O-methyltransferase SOMT-9 (SOMT-9) in Glycine max

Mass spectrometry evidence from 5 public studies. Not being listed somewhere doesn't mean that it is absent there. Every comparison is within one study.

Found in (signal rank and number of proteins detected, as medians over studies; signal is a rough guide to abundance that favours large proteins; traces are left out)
• leaf (Glycine max with Tetranychus urticae)  rank 150 of 840 (1 study)
• leaf  rank 230 of 1900 (3 studies, 160 to 370)
• root  rank 450 of 5500 (1 study)
• radicle  rank 1700 of 3100 (1 study)

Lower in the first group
• radicles of germinating soybean seeds; 50 mM CaCl2 vs water: 6.3× (n=3)